# alaS – Alanine--tRNA ligase in Pseudomonas aeruginosa

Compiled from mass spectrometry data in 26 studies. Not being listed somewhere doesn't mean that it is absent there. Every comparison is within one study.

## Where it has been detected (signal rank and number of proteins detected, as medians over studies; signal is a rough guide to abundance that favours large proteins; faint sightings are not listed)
  cultured cells (Pseudomonas aeruginosa with Pseudomonas phage phiKZ)  rank 120 of 3000 (2 studies, 110 to 140)
  cultured cells (Pseudomonas aeruginosa with Pseudomonas phage WCHPA-P1)  rank 160 of 3400 (1 study)
  cultured cells  rank 360 of 2600 (20 studies, middle half 200 to 530)
  intracellular in epithelial cells (Pseudomonas aeruginosa with Homo sapiens)  rank 540 of 4200 (1 study)
  pellicle biofilm  rank 640 of 1800 (1 study)

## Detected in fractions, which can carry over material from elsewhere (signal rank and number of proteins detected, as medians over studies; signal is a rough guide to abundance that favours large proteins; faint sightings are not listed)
  cultured cells, cell surface  rank 71 of 930 (1 study)
  cultured cells, soluble fraction  rank 310 of 2200 (1 study)
  cultured cells, membranes  rank 610 of 3600 (1 study)

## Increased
  nutrient-replete growth vs 48 h nitrogen starvation, in Pseudomonas aeruginosa UCBPP-PA14 cells in MOPS minimal medium: 2.1× (n=4)

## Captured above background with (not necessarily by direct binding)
  heme probe IW02 vs DMSO, in probe-labelled, biotin-enriched proteins from Pseudomonas aeruginosa PAO1 cells: 2.3× (n=4)
  heme probe IW28 vs DMSO, in probe-labelled, biotin-enriched proteins from Pseudomonas aeruginosa PAO1 cells: 2× (n=4)